**GCR1, Glycolytic genes transcriptional activator GCR1 in Saccharomyces cerevisiae**

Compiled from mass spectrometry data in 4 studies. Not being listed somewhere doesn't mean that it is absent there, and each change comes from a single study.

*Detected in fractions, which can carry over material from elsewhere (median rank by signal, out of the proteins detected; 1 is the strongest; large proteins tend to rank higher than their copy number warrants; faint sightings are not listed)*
• cultured cells, chromatin [no. 1400 of 4600 (1 study)]

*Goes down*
• chromatin fraction of alpha-factor G1-arrested Saccharomyces cerevisiae cells; Zeocin vs untreated, in wild-type cells: 1.7x (n=3)

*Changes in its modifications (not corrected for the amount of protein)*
• S449 phosphorylation (P07261): Saccharomyces cerevisiae cells grown in synthetic dextrose complete medium; rapamycin for 1 h vs untreated, in npr1 deletion cells: 1.8x higher (n=3)
• S534 phosphorylation (P07261): Saccharomyces cerevisiae wild-type cells grown in synthetic dextrose complete medium; nitrogen starvation vs exponential growth, wild type: 2.4x higher (n=6)
• T447 phosphorylation (P07261): Saccharomyces cerevisiae cells grown in synthetic dextrose complete medium; rim15 deletion vs wild type, both treated with rapamycin for 1 h: 7.9x lower (n=3)
• T447 phosphorylation (P07261): Saccharomyces cerevisiae wild-type cells grown in synthetic dextrose complete medium; nitrogen starvation vs exponential growth, wild type: 3.4x lower (n=6)